**Lactotransferrin (LTF) in Equus caballus**

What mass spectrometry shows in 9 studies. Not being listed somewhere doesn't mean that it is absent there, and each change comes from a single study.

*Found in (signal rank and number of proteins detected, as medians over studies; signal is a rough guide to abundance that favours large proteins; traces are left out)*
* seminal plasma  no. 3 of 550 (1 study)
* synovial fluid  no. 110 of 170 (1 study)
* dental pulp  no. 540 of 880 (1 study)
* left atrium  no. 1200 of 3100 (3 studies, 1100 to 3000)
* endometrium  no. 1100 of 2000 (1 study)
* deep digital flexor tendon  no. 1800 of 3900 (1 study)
* superficial digital flexor tendon  no. 2100 of 4600 (1 study)
* right atrium  no. 2100 of 3900 (2 studies, 950 to 3200)
* common digital extensor tendon  no. 2200 of 3800 (1 study)
* left ventricle  no. 2300 of 3600 (2 studies, 1600 to 3000)
* right ventricle  no. 3000 of 4600 (1 study)

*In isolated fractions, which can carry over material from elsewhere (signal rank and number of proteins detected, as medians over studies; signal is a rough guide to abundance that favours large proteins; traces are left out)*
* blood plasma, depleted of abundant proteins  no. 270 of 930 (1 study)